PE 15:0_22:4

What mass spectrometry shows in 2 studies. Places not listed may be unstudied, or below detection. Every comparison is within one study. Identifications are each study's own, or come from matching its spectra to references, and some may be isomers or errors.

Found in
* MCF-7 cells (Homo sapiens) — 1 study
* T-47D cells (Homo sapiens) — 1 study
* A549 cells (Homo sapiens) — 1 study

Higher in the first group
* human T-47D breast cancer cells; palbociclib (200 nM, 7 days) vs DMSO: 2x (n=4)
* human T-47D breast cancer cells; giredestrant plus palbociclib (7 days) vs DMSO: 1.8x (n=4)